Title: Isopentenyl Diphosphate Isomerase (idi-1) in Caenorhabditis elegans [G5EFQ1]

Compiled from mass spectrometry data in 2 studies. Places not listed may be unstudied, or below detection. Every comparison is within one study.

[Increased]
- whole L1 larvae of Caenorhabditis elegans (wild type N2) | UV-B (60 mJ/cm2, 6 h) vs mock treatment | 2.4x (n=5)
- whole L1 larvae of Caenorhabditis elegans lin-52(n771) mutants | UV-B (60 mJ/cm2, 6 h) vs mock treatment | 1.7x (n=5)
- 1-day-old adult Caenorhabditis elegans wild-type worms | cisplatin (300 ug/ml, 6 h) vs untreated | 1.6x (n=4)